## Acinetobacter baumannii L-lactate dehydrogenase (lldD)

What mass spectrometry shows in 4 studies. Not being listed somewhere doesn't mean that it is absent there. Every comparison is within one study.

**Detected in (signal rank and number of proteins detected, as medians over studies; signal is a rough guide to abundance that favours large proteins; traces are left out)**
  cultured cells [#420 of 1800 (3 studies, 220 to 600)]

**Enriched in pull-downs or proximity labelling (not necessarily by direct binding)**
  Acinetobacter baumannii ATCC 17978 cultures, streptavidin pull-downs after photoaffinity labelling | 1x MIC photoaffinity probe with UV vs DMSO control without probe | 2.5× (n=4)
  Acinetobacter baumannii ATCC 17978 cultures, streptavidin pull-downs after photoaffinity labelling | 1x MIC photoaffinity probe with UV vs the same probe without UV | 2.6× (n=4)